== ARMC8 Armadillo repeat-containing protein 8, Sus scrofa ==

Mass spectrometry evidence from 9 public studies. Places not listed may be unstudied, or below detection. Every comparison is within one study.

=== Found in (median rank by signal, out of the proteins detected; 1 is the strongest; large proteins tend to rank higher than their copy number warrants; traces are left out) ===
• endometrium | no. 1900 of 5100 (1 study)
• pancreatic ductal organoids | no. 3300 of 8300 (1 study)
• caudate nucleus | no. 2800 of 5100 (1 study)
• longissimus dorsi muscle | no. 2800 of 5100 (1 study)
• pituitary gland | no. 3400 of 6400 (1 study)
• pancreas | no. 3500 of 6500 (2 studies, 3400 to 3600)
• liver | no. 3300 of 5600 (1 study)
• anterior pituitary cells | no. 3800 of 6400 (1 study)